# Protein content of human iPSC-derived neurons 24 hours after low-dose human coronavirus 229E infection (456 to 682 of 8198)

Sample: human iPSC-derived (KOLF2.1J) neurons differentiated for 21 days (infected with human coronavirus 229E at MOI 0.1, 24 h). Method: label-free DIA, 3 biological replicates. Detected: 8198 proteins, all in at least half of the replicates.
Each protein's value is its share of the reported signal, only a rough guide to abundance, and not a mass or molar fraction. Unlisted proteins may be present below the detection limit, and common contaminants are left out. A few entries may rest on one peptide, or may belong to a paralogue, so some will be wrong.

Rank,Gene,Protein id,Protein,Abundance (ppm)
456,PSMB7,Q99436,Proteasome subunit beta type-7,310
457,RPS24,P62847,Small ribosomal subunit protein eS24,310
458,CRABP2,P29373,Cellular retinoic acid-binding protein 2,310
459,TBCB,Q99426,Tubulin-folding cofactor B,310
460,ACP1,P24666,Low molecular weight phosphotyrosine protein phosphatase,310
461,LMNB1,P20700,Lamin-B1,310
462,OTUB1,Q96FW1,Ubiquitin thioesterase OTUB1,310
463,SET/SETSIP,Q01105,Protein SET,310
464,RPL10L/RPL10,Q96L21,Ribosomal protein uL16-like,310
465,OXCT1,P55809,"Succinyl-CoA:3-ketoacid coenzyme A transferase 1, mitochondrial",310
466,PGLS,O95336,6-phosphogluconolactonase,310
467,RPN1,P04843,Dolichyl-diphosphooligosaccharide--protein glycosyltransferase subunit 1,300
468,NRAS/HRAS,P01111,GTPase NRas,300
469,CTTN,Q14247,Src substrate cortactin,300
470,SUCLA2,Q9P2R7,"Succinate--CoA ligase [ADP-forming] subunit beta, mitochondrial",300
471,TMOD2,Q9NZR1,Tropomodulin-2,300
472,HMGA1,P17096,High mobility group protein HMG-I/HMG-Y,300
473,ACAT1,P24752,"Acetyl-CoA acetyltransferase, mitochondrial",300
474,PSMC5,P62195,26S proteasome regulatory subunit 8,300
475,RPL38,P63173,Large ribosomal subunit protein eL38,300
476,RPS20,P60866,Small ribosomal subunit protein uS10,300
477,RPL24,P83731,Large ribosomal subunit protein eL24,300
478,DHCR24,Q15392,Delta(24)-sterol reductase,300
479,RPS26P11/RPS26,Q5JNZ5,Putative ribosomal protein eS26-like,300
480,HNRNPH3,P31942,Heterogeneous nuclear ribonucleoprotein H3,290
481,RPL13AP3/RPL13A,Q6NVV1,Putative ribosomal protein uL13-like,290
482,PSMC6,P62333,26S proteasome regulatory subunit 10B,290
483,ALMS1,Q8TCU4,Centrosome-associated protein ALMS1,290
484,RARS1,P54136,"Arginine--tRNA ligase, cytoplasmic",290
485,CARS1,P49589,"Cysteine--tRNA ligase, cytoplasmic",290
486,NUTF2,P61970,Nuclear transport factor 2,290
487,ATAT1,Q5SQI0,Alpha-tubulin N-acetyltransferase 1,290
488,HAGH,Q16775,"Hydroxyacylglutathione hydrolase, mitochondrial",290
489,PSMB4,P28070,Proteasome subunit beta type-4,290
490,GLRX3,O76003,Glutaredoxin-3,290
491,SNRNP70,P08621,U1 small nuclear ribonucleoprotein 70 kDa,290
492,ELAVL2,Q12926,ELAV-like protein 2,280
493,NCDN,Q9UBB6,Neurochondrin,280
494,SAR1B,Q9Y6B6,Small COPII coat GTPase SAR1B,280
495,CNTFR,P26992,Ciliary neurotrophic factor receptor subunit alpha,280
496,CORO1A,P31146,Coronin-1A,280
497,RPS6,P62753,Small ribosomal subunit protein eS6,280
498,HNRNPAB,Q99729,Heterogeneous nuclear ribonucleoprotein A/B,280
499,MAP4,P27816,Microtubule-associated protein 4,280
500,PCMT1,P22061,Protein-L-isoaspartate(D-aspartate) O-methyltransferase,280
501,PSMD11,O00231,26S proteasome non-ATPase regulatory subunit 11,280
502,MARS1,P56192,"Methionine--tRNA ligase, cytoplasmic",280
503,ATP2B1/ATP2B4,P20020,Plasma membrane calcium-transporting ATPase 1,280
504,TMED10,P49755,Transmembrane emp24 domain-containing protein 10,280
505,PRPS1L1/PRPS2/PRPS1,P21108,Ribose-phosphate pyrophosphokinase 3,280
506,FDPS,P14324,Farnesyl pyrophosphate synthase,280
507,ACADM,P11310,"Medium-chain specific acyl-CoA dehydrogenase, mitochondrial",280
508,CPE,P16870,Carboxypeptidase E,280
509,RPS27L/RPS27,Q71UM5,Ribosomal protein eS27-like,280
510,TXNL1,O43396,Thioredoxin-like protein 1,270
511,DDX17,Q92841,Probable ATP-dependent RNA helicase DDX17,270
512,HINT1,P49773,Adenosine 5'-monophosphoramidase HINT1,270
513,PSMC2,P35998,26S proteasome regulatory subunit 7,270
514,CAMK2B,Q13554,Calcium/calmodulin-dependent protein kinase type II subunit beta,270
515,SLC3A2,P08195,Amino acid transporter heavy chain SLC3A2,270
516,BCAT1,P54687,"Branched-chain-amino-acid aminotransferase, cytosolic",270
517,TALDO1,P37837,Transaldolase,270
518,GET3,O43681,ATPase GET3,270
519,TOMM40,O96008,Mitochondrial import receptor subunit TOM40 homolog,270
520,PSMB6,P28072,Proteasome subunit beta type-6,270
521,SNRPD2,P62316,Small nuclear ribonucleoprotein Sm D2,270
522,PSMC4,P43686,26S proteasome regulatory subunit 6B,270
523,ATP6V1C1,P21283,V-type proton ATPase subunit C 1,270
524,CRIP2,P52943,Cysteine-rich protein 2,270
525,YARS1,P54577,"Tyrosine--tRNA ligase, cytoplasmic",270
526,RAB18,Q9NP72,Ras-related protein Rab-18,270
527,PSMA3,P25788,Proteasome subunit alpha type-3,270
528,SNCA,P37840,Alpha-synuclein,270
529,STX1B,P61266,Syntaxin-1B,270
530,NDUFA13,Q9P0J0,NADH dehydrogenase [ubiquinone] 1 alpha subcomplex subunit 13,260
531,AASDHPPT,Q9NRN7,L-aminoadipate-semialdehyde dehydrogenase-phosphopantetheinyl transferase,260
532,CPNE1,Q99829,Copine-1,260
533,NSDHL,Q15738,"Sterol-4-alpha-carboxylate 3-dehydrogenase, decarboxylating",260
534,TARDBP,Q13148,TAR DNA-binding protein 43,260
535,RPL36,Q9Y3U8,Large ribosomal subunit protein eL36,260
536,ETFA,P13804,"Electron transfer flavoprotein subunit alpha, mitochondrial",260
537,RPL35,P42766,Large ribosomal subunit protein uL29,260
538,TXN,P10599,Thioredoxin,260
539,MAPK8,P45983,Mitogen-activated protein kinase 8,260
540,FABP3,P05413,"Fatty acid-binding protein, heart",260
541,RAB6B,Q9NRW1,Ras-related protein Rab-6B,260
542,CNN3,Q15417,Calponin-3,260
543,VPS26A,O75436,Vacuolar protein sorting-associated protein 26A,260
544,NAGK,Q9UJ70,N-acetyl-D-glucosamine kinase,260
545,PRAF2,O60831,PRA1 family protein 2,260
546,SLC25A12,O75746,"Electrogenic aspartate/glutamate antiporter SLC25A12, mitochondrial",260
547,U2AF2,P26368,Splicing factor U2AF 65 kDa subunit,260
548,PPP1R7,Q15435,Protein phosphatase 1 regulatory subunit 7,260
549,PAK2,Q13177,Serine/threonine-protein kinase PAK 2,260
550,DARS1,P14868,"Aspartate--tRNA ligase, cytoplasmic",260
551,RUVBL2,Q9Y230,RuvB-like 2,250
552,HSP90AB4P,Q58FF6,Putative heat shock protein HSP 90-beta 4,250
553,ATP8A1,Q9Y2Q0,Phospholipid-transporting ATPase IA,250
554,TOMM70,O94826,Mitochondrial import receptor subunit TOM70,250
555,WARS1,P23381,"Tryptophan--tRNA ligase, cytoplasmic",250
556,PSMB1,P20618,Proteasome subunit beta type-1,250
557,CLASP2,O75122,CLIP-associating protein 2,250
558,ATIC,P31939,Bifunctional purine biosynthesis protein ATIC,250
559,ATP6V1H,Q9UI12,V-type proton ATPase subunit H,250
560,SNAP91,O60641,Clathrin coat assembly protein AP180,250
561,RNH1,P13489,Ribonuclease inhibitor,250
562,SSR4,P51571,Translocon-associated protein subunit delta,250
563,FARSB,Q9NSD9,Phenylalanine--tRNA ligase beta subunit,250
564,SSB,P05455,Lupus La protein,250
565,SEPTIN6,Q14141,Septin-6,250
566,OXSR1,O95747,Serine/threonine-protein kinase OSR1,250
567,SFXN3,Q9BWM7,Sideroflexin-3,250
568,ALYREF,Q86V81,THO complex subunit 4,250
569,SNRPG/SNRPGP15,P62308,Small nuclear ribonucleoprotein G,250
570,SEPTIN2,Q15019,Septin-2,250
571,PDHB,P11177,"Pyruvate dehydrogenase E1 component subunit beta, mitochondrial",250
572,RUVBL1,Q9Y265,RuvB-like 1,250
573,PPA2,Q9H2U2,"Inorganic pyrophosphatase 2, mitochondrial",250
574,IARS1,P41252,"Isoleucine--tRNA ligase, cytoplasmic",240
575,SHMT2,P34897,"Serine hydroxymethyltransferase, mitochondrial",240
576,ARL8B,Q9NVJ2,ADP-ribosylation factor-like protein 8B,240
577,RPL17,P18621,Large ribosomal subunit protein uL22,240
578,ATXN10,Q9UBB4,Ataxin-10,240
579,SLC25A1,P53007,"Tricarboxylate transport protein, mitochondrial",240
580,UBE2M,P61081,NEDD8-conjugating enzyme Ubc12,240
581,LRRC47,Q8N1G4,Leucine-rich repeat-containing protein 47,240
582,SND1,Q7KZF4,Staphylococcal nuclease domain-containing protein 1,240
583,GDAP1,Q8TB36,Ganglioside-induced differentiation-associated protein 1,240
584,RPS17,P08708,Small ribosomal subunit protein eS17,240
585,SLC25A24,Q6NUK1,Mitochondrial adenyl nucleotide antiporter SLC25A24,240
586,NACA,E9PAV3,"Nascent polypeptide-associated complex subunit alpha, muscle-specific form",240
587,ECHS1,P30084,"Enoyl-CoA hydratase, mitochondrial",240
588,CSK,P41240,Tyrosine-protein kinase CSK,240
589,CTNNA2/CTNNA1,P26232,Catenin alpha-2,240
590,RAB33B,Q9H082,Ras-related protein Rab-33B,240
591,NDUFB10,O96000,NADH dehydrogenase [ubiquinone] 1 beta subcomplex subunit 10,240
592,MAPK1,P28482,Mitogen-activated protein kinase 1,240
593,ENOPH1,Q9UHY7,Enolase-phosphatase E1,240
594,PSMB3,P49720,Proteasome subunit beta type-3,240
595,KIF2A,O00139,Kinesin-like protein KIF2A,240
596,UBE2I,P63279,SUMO-conjugating enzyme UBC9,240
597,LIN28A,Q9H9Z2,Protein lin-28 homolog A,240
598,AARS1,P49588,"Alanine--tRNA ligase, cytoplasmic",230
599,GNAS,P63092,Guanine nucleotide-binding protein G(s) subunit alpha isoforms short,230
600,COX6C,P09669,Cytochrome c oxidase subunit 6C,230
601,CFL2,Q9Y281,Cofilin-2,230
602,GNAZ,P19086,Guanine nucleotide-binding protein G(z) subunit alpha,230
603,P4HB,P07237,Protein disulfide-isomerase,230
604,ELAVL1,Q15717,ELAV-like protein 1,230
605,TXNDC17,Q9BRA2,Thioredoxin domain-containing protein 17,230
606,LASP1,Q14847,LIM and SH3 domain protein 1,230
607,VARS1,P26640,Valine--tRNA ligase,230
608,ZC2HC1A,Q96GY0,Zinc finger C2HC domain-containing protein 1A,230
609,APMAP,Q9HDC9,Adipocyte plasma membrane-associated protein,230
610,CTNND2,Q9UQB3,Catenin delta-2,230
611,PPME1,Q9Y570,Protein phosphatase methylesterase 1,230
612,NAP1L1,P55209,Nucleosome assembly protein 1-like 1,230
613,SSBP1,Q04837,"Single-stranded DNA-binding protein, mitochondrial",230
614,NES,P48681,Nestin,230
615,CTPS1/CTPS2,P17812,CTP synthase 1,230
616,PAK1,Q13153,Serine/threonine-protein kinase PAK 1,230
617,GSTO1,P78417,Glutathione S-transferase omega-1,230
618,PPP3CB/PPP3CA/PPP3CC,P16298,Serine/threonine-protein phosphatase 2B catalytic subunit beta isoform,230
619,PLXNA4,Q9HCM2,Plexin-A4,230
620,CORO1B,Q9BR76,Coronin-1B,230
621,UBE2L3/UBE2L5,P68036,Ubiquitin-conjugating enzyme E2 L3,230
622,PREP,P48147,Prolyl endopeptidase,230
623,GSTM3,P21266,Glutathione S-transferase Mu 3,230
624,NNT,Q13423,"NAD(P) transhydrogenase, mitochondrial",230
625,TOMM22,Q9NS69,Mitochondrial import receptor subunit TOM22 homolog,230
626,RPL35A,P18077,Large ribosomal subunit protein eL33,230
627,DDX1,Q92499,ATP-dependent RNA helicase DDX1,220
628,RTCB,Q9Y3I0,RNA-splicing ligase RtcB homolog,220
629,NPTN,Q9Y639,Neuroplastin,220
630,NARS1,O43776,"Asparagine--tRNA ligase, cytoplasmic",220
631,PPP1CB,P62140,Serine/threonine-protein phosphatase PP1-beta catalytic subunit,220
632,PSMA5,P28066,Proteasome subunit alpha type-5,220
633,FYN/SRC/YES1,P06241,Tyrosine-protein kinase Fyn,220
634,FN3K,Q9H479,Fructosamine-3-kinase,220
635,NDUFA9,Q16795,"NADH dehydrogenase [ubiquinone] 1 alpha subcomplex subunit 9, mitochondrial",220
636,STMN2,Q93045,Stathmin-2,220
637,PSMA2,P25787,Proteasome subunit alpha type-2,220
638,LRRC59,Q96AG4,Leucine-rich repeat-containing protein 59,220
639,SYNGR3,O43761,Synaptogyrin-3,220
640,PSAT1,Q9Y617,Phosphoserine aminotransferase,220
641,VPS4A,Q9UN37,Vacuolar protein sorting-associated protein 4A,220
642,ATP1B3,P54709,Sodium/potassium-transporting ATPase subunit beta-3,220
643,PSMD12,O00232,26S proteasome non-ATPase regulatory subunit 12,220
644,PRKDC,P78527,DNA-dependent protein kinase catalytic subunit,220
645,SV2A,Q7L0J3,Synaptic vesicle glycoprotein 2A,220
646,CYFIP2,Q96F07,Cytoplasmic FMR1-interacting protein 2,220
647,UQCRC1,P31930,"Cytochrome b-c1 complex subunit 1, mitochondrial",210
648,RPS19,P39019,Small ribosomal subunit protein eS19,210
649,CADM3,Q8N126,Cell adhesion molecule 3,210
650,HMGB3,O15347,High mobility group protein B3,210
651,SYT11,Q9BT88,Synaptotagmin-11,210
652,QPRT,Q15274,Nicotinate-nucleotide pyrophosphorylase [carboxylating],210
653,GNAI1,P63096,Guanine nucleotide-binding protein G(i) subunit alpha-1,210
654,AHSA1,O95433,Activator of 90 kDa heat shock protein ATPase homolog 1,210
655,NDUFS3,O75489,"NADH dehydrogenase [ubiquinone] iron-sulfur protein 3, mitochondrial",210
656,PSMB5,P28074,Proteasome subunit beta type-5,210
657,EPB41L3,Q9Y2J2,Band 4.1-like protein 3,210
658,SLC25A13,Q9UJS0,"Electrogenic aspartate/glutamate antiporter SLC25A13, mitochondrial",210
659,PRKAR2A,P13861,cAMP-dependent protein kinase type II-alpha regulatory subunit,210
660,SCCPDH,Q8NBX0,Saccharopine dehydrogenase-like oxidoreductase,210
661,UQCRFS1/UQCRFS1P1,P47985,"Cytochrome b-c1 complex subunit Rieske, mitochondrial",210
662,FKBP4,Q02790,Peptidyl-prolyl cis-trans isomerase FKBP4,210
663,CD200,P41217,OX-2 membrane glycoprotein,210
664,TRA2B,P62995,Transformer-2 protein homolog beta,210
665,HMGCS1,Q01581,"Hydroxymethylglutaryl-CoA synthase, cytoplasmic",210
666,GPHN,Q9NQX3,Gephyrin,210
667,PSMD14,O00487,26S proteasome non-ATPase regulatory subunit 14,210
668,HSPH1,Q92598,Heat shock protein 105 kDa,210
669,SURF4,O15260,Surfeit locus protein 4,210
670,NDUFS2,O75306,"NADH dehydrogenase [ubiquinone] iron-sulfur protein 2, mitochondrial",210
671,PAICS,P22234,Bifunctional phosphoribosylaminoimidazole carboxylase/phosphoribosylaminoimidazole succinocarboxamide synthetase,210
672,FARSA,Q9Y285,Phenylalanine--tRNA ligase alpha subunit,210
673,MYADM,Q96S97,Myeloid-associated differentiation marker,210
674,LRPPRC,P42704,"Leucine-rich PPR motif-containing protein, mitochondrial",210
675,TNPO1,Q92973,Transportin-1,200
676,SERBP1,Q8NC51,SERPINE1 mRNA-binding protein 1,200
677,CSE1L,P55060,Exportin-2,200
678,DDX6,P26196,Probable ATP-dependent RNA helicase DDX6,200
679,PSMD1,Q99460,26S proteasome non-ATPase regulatory subunit 1,200
680,PDIA4,P13667,Protein disulfide-isomerase A4,200
681,SEC22B,O75396,Vesicle-trafficking protein SEC22b,200
682,TMED9,Q9BVK6,Transmembrane emp24 domain-containing protein 9,200